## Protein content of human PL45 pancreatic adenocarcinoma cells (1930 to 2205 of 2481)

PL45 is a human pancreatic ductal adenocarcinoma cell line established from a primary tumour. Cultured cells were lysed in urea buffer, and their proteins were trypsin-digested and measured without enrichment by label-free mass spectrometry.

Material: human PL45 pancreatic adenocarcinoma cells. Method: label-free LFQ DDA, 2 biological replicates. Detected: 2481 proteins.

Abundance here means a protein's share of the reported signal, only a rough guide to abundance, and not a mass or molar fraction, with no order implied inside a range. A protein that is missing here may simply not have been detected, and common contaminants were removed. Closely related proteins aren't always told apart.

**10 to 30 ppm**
Gene,Name
AARSD1,Alanyl-tRNA editing protein Aarsd1
AASDHPPT,L-aminoadipate-semialdehyde dehydrogenase-phosphopantetheinyl transferase
ABCC1,Multidrug resistance-associated protein 1
ABCF3,ATP-binding cassette sub-family F member 3
ABI1,Abl interactor 1
ACADSB,"Short/branched chain specific acyl-CoA dehydrogenase, mitochondrial"
ACOT1/ACOT2,Acyl-coenzyme A thioesterase 1
ACTR1B,Beta-centractin
ADPGK,ADP-dependent glucokinase
ALDH5A1,"Succinate-semialdehyde dehydrogenase, mitochondrial"
ALDH6A1,"Methylmalonate-semialdehyde/malonate-semialdehyde dehydrogenase [acylating], mitochondrial"
ANLN,Anillin
AP2S1,AP-2 complex subunit sigma
AP3M1,AP-3 complex subunit mu-1
APOBEC3G,DNA dC->dU-editing enzyme APOBEC-3G
APPL1,DCC-interacting protein 13-alpha
ARFGAP2,ADP-ribosylation factor GTPase-activating protein 2
ARFIP1,Arfaptin-1
ARHGEF1,Rho guanine nucleotide exchange factor 1
ARL2,ADP-ribosylation factor-like protein 2
ASL,Argininosuccinate lyase
ASPSCR1,Tether containing UBX domain for GLUT4
BAX,Apoptosis regulator BAX
BCAR1,Breast cancer anti-estrogen resistance protein 1
BCKDHA,"2-oxoisovalerate dehydrogenase subunit alpha, mitochondrial"
BUD31,Protein BUD31 homolog
C12orf57,Protein C10
CAMK2D,Calcium/calmodulin-dependent protein kinase type II subunit delta
CARM1,Histone-arginine methyltransferase CARM1
CARS2,"Probable cysteine--tRNA ligase, mitochondrial"
CASP3,Caspase-3
CASP7,Caspase-7
CCDC86,Coiled-coil domain-containing protein 86
CCDC9B,Coiled-coil domain-containing protein 9B
CD109,CD109 antigen
CDK2,Cyclin-dependent kinase 2
CEBPZ,CCAAT/enhancer-binding protein zeta
CEP170,Centrosomal protein of 170 kDa
CHMP3,Charged multivesicular body protein 3
CIRBP,Cold-inducible RNA-binding protein
CLPTM1,Putative lipid scramblase CLPTM1
CNOT9,CCR4-NOT transcription complex subunit 9
COPG2,Coatomer subunit gamma-2
CORO7,Coronin-7
CPSF3,Cleavage and polyadenylation specificity factor subunit 3
CSK,Tyrosine-protein kinase CSK
CSTF3,Cleavage stimulation factor subunit 3
CUL1,Cullin-1
CUL5,Cullin-5
CYSRT1,Cysteine-rich tail protein 1
DCUN1D1,DCN1-like protein 1
DDX10,Probable ATP-dependent RNA helicase DDX10
DDX54,ATP-dependent RNA helicase DDX54
DDX60,Probable ATP-dependent RNA helicase DDX60
DHODH,"Dihydroorotate dehydrogenase (quinone), mitochondrial"
DHX36,ATP-dependent DNA/RNA helicase DHX36
DNAJB6,DnaJ homolog subfamily B member 6
DNAJC2,DnaJ homolog subfamily C member 2
DNTTIP2,Deoxynucleotidyltransferase terminal-interacting protein 2
DOCK7,Dedicator of cytokinesis protein 7
DR1,Protein Dr1
EEF1E1,Eukaryotic translation elongation factor 1 epsilon-1
EIF4E2,Eukaryotic translation initiation factor 4E type 2
ERRFI1,ERBB receptor feedback inhibitor 1
EXOC8,Exocyst complex component 8
EXOSC3,Exosome complex component RRP40
EXOSC7,Exosome complex component RRP42
FAM162A,Protein FAM162A
FAM210A,Protein FAM210A
FIP1L1,Pre-mRNA 3'-end-processing factor FIP1
GALM,Galactose mutarotase
GALNT3,Polypeptide N-acetylgalactosaminyltransferase 3
GATD3,"Glutamine amidotransferase-like class 1 domain-containing protein 3, mitochondrial"
GBE1,"1,4-alpha-glucan-branching enzyme"
GCSH,"Glycine cleavage system H protein, mitochondrial"
GET4,Golgi to ER traffic protein 4 homolog
GMPPB,Mannose-1-phosphate guanylyltransferase catalytic subunit beta
GNG5,Guanine nucleotide-binding protein G(I)/G(S)/G(O) subunit gamma-5
GOSR1,Golgi SNAP receptor complex member 1
GSTM3,Glutathione S-transferase Mu 3
GTF2B,Transcription initiation factor IIB
GTPBP4,GTP-binding protein 4
HEBP1,Heme-binding protein 1
HGS,Hepatocyte growth factor-regulated tyrosine kinase substrate
HTATSF1,17S U2 SnRNP complex component HTATSF1
IFI16,Gamma-interferon-inducible protein 16
IGF2R,Cation-independent mannose-6-phosphate receptor
ISCU,Iron-sulfur cluster assembly enzyme ISCU
ISOC2,Isochorismatase domain-containing protein 2
IVL,Involucrin
KDM1A,Lysine-specific histone demethylase 1A
KIF23,Kinesin-like protein KIF23
KIFBP,KIF-binding protein
KLK6,Kallikrein-6
KRI1,Protein KRI1 homolog
KYAT3,Kynurenine--oxoglutarate transaminase 3
LAMTOR1,Ragulator complex protein LAMTOR1
LSM14B,Protein LSM14 homolog B
LYPLAL1,Lysophospholipase-like protein 1
LYRM7,Complex III assembly factor LYRM7
MAPK13,Mitogen-activated protein kinase 13
MAPK3,Mitogen-activated protein kinase 3
MARK2,Serine/threonine-protein kinase MARK2
MED29,Mediator of RNA polymerase II transcription subunit 29
MEMO1,Protein MEMO1
MEPCE,7SK snRNA methylphosphate capping enzyme
MFAP1,Microfibrillar-associated protein 1
MPHOSPH10,U3 small nucleolar ribonucleoprotein protein MPP10
MPI,Mannose-6-phosphate isomerase
MRPL13,Large ribosomal subunit protein uL13m
MRPL17,Large ribosomal subunit protein bL17m
MRPL24,Large ribosomal subunit protein uL24m
MRPL28,Large ribosomal subunit protein bL28m
MRPL38,Large ribosomal subunit protein mL38
MRPL4,Large ribosomal subunit protein uL4m
MRPL45,Large ribosomal subunit protein mL45
MRPS22,Small ribosomal subunit protein mS22
MRPS5,Small ribosomal subunit protein uS5m
MRPS7,Small ribosomal subunit protein uS7m
MTX1,Metaxin-1
MVK,Mevalonate kinase
MYO18A,Unconventional myosin-XVIIIa
NCBP2,Nuclear cap-binding protein subunit 2
NCLN,BOS complex subunit NCLN
NDRG3,Protein NDRG3
NDUFA10,"NADH dehydrogenase [ubiquinone] 1 alpha subcomplex subunit 10, mitochondrial"
NDUFA3,NADH dehydrogenase [ubiquinone] 1 alpha subcomplex subunit 3
NDUFA9,"NADH dehydrogenase [ubiquinone] 1 alpha subcomplex subunit 9, mitochondrial"
NDUFS2,"NADH dehydrogenase [ubiquinone] iron-sulfur protein 2, mitochondrial"
NELFCD,Negative elongation factor C/D
NFU1,"NFU1 iron-sulfur cluster scaffold homolog, mitochondrial"
NHLRC2,NHL repeat-containing protein 2
NIF3L1,NIF3-like protein 1
NOL6,Nucleolar protein 6
NOP16,Nucleolar protein 16
NRBP1,Nuclear receptor-binding protein
NTMT1,N-terminal Xaa-Pro-Lys N-methyltransferase 1
NUBP1,Cytosolic Fe-S cluster assembly factor NUBP1
NUCB2,Nucleobindin-2
NUP85,Nuclear pore complex protein Nup85
OAS2,2'-5'-oligoadenylate synthase 2
OSBPL9,Oxysterol-binding protein-related protein 9
OTUD6B,Deubiquitinase OTUD6B
PAF1,RNA polymerase II-associated factor 1 homolog
PALM2AKAP2,PALM2-AKAP2 fusion protein
PBK,Lymphokine-activated killer T-cell-originated protein kinase
PDCD11,Protein RRP5 homolog
PELO,Protein pelota homolog
PGM3,Phosphoacetylglucosamine mutase
PLBD2,Putative phospholipase B-like 2
POLDIP2,Polymerase delta-interacting protein 2
POLR2M,"DNA-directed RNA polymerase II subunit GRINL1A, isoforms 4/5"
PPM1A,Protein phosphatase 1A
PPP4R1,Serine/threonine-protein phosphatase 4 regulatory subunit 1
PPP4R2,Serine/threonine-protein phosphatase 4 regulatory subunit 2
PREP,Prolyl endopeptidase
PRKAA1,5'-AMP-activated protein kinase catalytic subunit alpha-1
PRPF31,U4/U6 small nuclear ribonucleoprotein Prp31
PRPSAP1,Phosphoribosyl pyrophosphate synthase-associated protein 1
PRRC2A,Protein PRRC2A
PRSS8,Prostasin
PSMG1,Proteasome assembly chaperone 1
PTCH1,Protein patched homolog 1
PTGR1,Prostaglandin reductase 1
PUM3,Pumilio homolog 3
PURB,Transcriptional regulator protein Pur-beta
PUS1,Pseudouridylate synthase 1 homolog
RAB11FIP1,Rab11 family-interacting protein 1
RHOT1,Mitochondrial Rho GTPase 1
RHOT2,Mitochondrial Rho GTPase 2
RMDN1,Regulator of microtubule dynamics protein 1
RMDN3,Regulator of microtubule dynamics protein 3
RNF214,RING finger protein 214
RPAP3,RNA polymerase II-associated protein 3
RPL7L1,Ribosomal protein uL30-like
RRAS,Ras-related protein R-Ras
RTF1,RNA polymerase-associated protein RTF1 homolog
SAMHD1,Deoxynucleoside triphosphate triphosphohydrolase SAMHD1
SCAMP2,Secretory carrier-associated membrane protein 2
SCARB2,Lysosome membrane protein 2
SCRIB,Protein scribble homolog
SDSL,Serine dehydratase-like
SEC23A,Protein transport protein Sec23A
SEH1L,Nucleoporin SEH1
SF3A2,Splicing factor 3A subunit 2
SH3GL1,Endophilin-A2
SHC1,SHC-transforming protein 1
SKIC2,Superkiller complex protein 2
SLC12A2,Solute carrier family 12 member 2
SLC25A4,ADP/ATP translocase 1
SLC35B2,Adenosine 3'-phospho 5'-phosphosulfate transporter 1
SMAD3/SMAD2,Mothers against decapentaplegic homolog 3
SREK1,Splicing regulatory glutamine/lysine-rich protein 1
SRP54,Signal recognition particle subunit SRP54
STUB1,E3 ubiquitin-protein ligase CHIP
STX7,Syntaxin-7
STXBP3,Syntaxin-binding protein 3
SUPT6H,Transcription elongation factor SPT6
SVIP,Small VCP/p97-interacting protein
TBC1D15,TBC1 domain family member 15
TFCP2,Alpha-globin transcription factor CP2
THEM6,Protein THEM6
TMA16,Translation machinery-associated protein 16
TMCO1,Calcium load-activated calcium channel
TMEM126A,Transmembrane protein 126A
TMEM43,Transmembrane protein 43
TMUB2,Transmembrane and ubiquitin-like domain-containing protein 2
TRAPPC3,Trafficking protein particle complex subunit 3
TRIM33,E3 ubiquitin-protein ligase TRIM33
TRIM47,E3 ubiquitin-protein ligase TRIM47
TRMT112,Multifunctional methyltransferase subunit TRM112-like protein
TSNAX,Translin-associated protein X
TSR1,Pre-rRNA-processing protein TSR1 homolog
TXNRD2,"Thioredoxin reductase 2, mitochondrial"
UBA5,Ubiquitin-like modifier-activating enzyme 5
UBAP2,Ubiquitin-associated protein 2
UBE4A,Ubiquitin conjugation factor E4 A
UBL4A,Ubiquitin-like protein 4A
UBLCP1,Ubiquitin-like domain-containing CTD phosphatase 1
UFC1,Ubiquitin-fold modifier-conjugating enzyme 1
USP15,Ubiquitin carboxyl-terminal hydrolase 15
USP39,Ubiquitin carboxyl-terminal hydrolase 39
VAMP2,Vesicle-associated membrane protein 2
VPS28,Vacuolar protein sorting-associated protein 28 homolog
VPS4A,Vacuolar protein sorting-associated protein 4A
WASHC5,WASH complex subunit 5
WDR75,WD repeat-containing protein 75
ZC3H11A,Zinc finger CCCH domain-containing protein 11A
ZC3H4,Zinc finger CCCH domain-containing protein 4
ZFPL1,Zinc finger protein-like 1

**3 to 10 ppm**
Gene,Description
AARS2,"Alanine--tRNA ligase, mitochondrial"
AGL,Glycogen debranching enzyme
APOOL,MICOS complex subunit MIC27
ARPP19,cAMP-regulated phosphoprotein 19
BIN1,Myc box-dependent-interacting protein 1
CDCP1,CUB domain-containing protein 1
CHP1,Calcineurin B homologous protein 1
CMBL,Carboxymethylenebutenolidase homolog
COQ9,"Ubiquinone biosynthesis protein COQ9, mitochondrial"
CPD,Carboxypeptidase D
DNAJC10,DnaJ homolog subfamily C member 10
EMC1,ER membrane protein complex subunit 1
FAM136A,Protein FAM136A
FLOT1,Flotillin-1
FLOT2,Flotillin-2
GDPD3,Lysophospholipase D GDPD3
GLB1,Beta-galactosidase
GNA13,Guanine nucleotide-binding protein subunit alpha-13
GTPBP1,GTP-binding protein 1
IAH1,Isoamyl acetate-hydrolyzing esterase 1 homolog
IL1RN,Interleukin-1 receptor antagonist protein
ISCA2,"Iron-sulfur cluster assembly 2 homolog, mitochondrial"
KIF4A/KIF4B,Chromosome-associated kinesin KIF4A
LDLR,Low-density lipoprotein receptor
MGME1,Mitochondrial genome maintenance exonuclease 1
MPRIP,Myosin phosphatase Rho-interacting protein
MRPL32,Large ribosomal subunit protein bL32m
MRPL47,Large ribosomal subunit protein uL29m
MRPS17,Small ribosomal subunit protein uS17m
NDUFB7,NADH dehydrogenase [ubiquinone] 1 beta subcomplex subunit 7
NEDD4,E3 ubiquitin-protein ligase NEDD4
NELFB,Negative elongation factor B
NLE1,Notchless protein homolog 1
NOB1,RNA-binding protein NOB1
OGA,Protein O-GlcNAcase
PLBD1,Phospholipase B-like 1
PPP4C,Serine/threonine-protein phosphatase 4 catalytic subunit
RBM27,RNA-binding protein 27
RRP1B,Ribosomal RNA processing protein 1 homolog B
SARS2,"Serine--tRNA ligase, mitochondrial"
SRA1,Steroid receptor RNA activator 1
STK26,Serine/threonine-protein kinase 26
TNS3,Tensin-3
UBE3C,Ubiquitin-protein ligase E3C
UBQLN4,Ubiquilin-4
UTP18,U3 small nucleolar RNA-associated protein 18 homolog